**Arabidopsis thaliana At2g23370 – Cyclin delta-3**

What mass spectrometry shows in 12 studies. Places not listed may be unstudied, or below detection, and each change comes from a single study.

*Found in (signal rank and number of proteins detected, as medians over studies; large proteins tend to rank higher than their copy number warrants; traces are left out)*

• seed  no. 3000 of 7800 (1 study)
• root  no. 3300 of 7600 (3 studies, 3000 to 3500)
• seedling  no. 3300 of 6200 (4 studies, 1700 to 4700)
• whole plant  no. 3300 of 4900 (3 studies, 600 to 4300)

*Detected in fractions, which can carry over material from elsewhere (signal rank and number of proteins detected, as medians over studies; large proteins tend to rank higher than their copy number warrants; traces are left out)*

• cell suspension culture, soluble fraction  no. 1100 of 6000 (1 study)